Title: TGGT1_209800 – formate/nitrite transporter protein, Toxoplasma gondii

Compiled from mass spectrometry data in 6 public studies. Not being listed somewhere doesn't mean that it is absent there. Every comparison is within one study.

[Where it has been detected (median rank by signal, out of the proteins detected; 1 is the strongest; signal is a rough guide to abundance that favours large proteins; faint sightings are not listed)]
- cultured cells	#770 of 2600 (1 study)
- tachyzoites	#1100 of 4400 (3 studies, 950 to 1300)

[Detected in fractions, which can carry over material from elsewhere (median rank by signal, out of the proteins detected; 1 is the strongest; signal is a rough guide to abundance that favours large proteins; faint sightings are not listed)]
- tachyzoites, cytoskeleton	#220 of 980 (1 study)

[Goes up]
- iron depletion (deferoxamine) vs control — Toxoplasma gondii GT1 tachyzoites purified from infected human foreskin fibroblast cultures — 1.5× (n=3)
- 1% oxygen vs 21% oxygen, in parasites with RNA-binding-deficient TgPRO mutant — Toxoplasma gondii tachyzoites (RH dKU80 background) complemented with TgPRO, grown in human fibroblasts and isolated — 1.4× (n=3)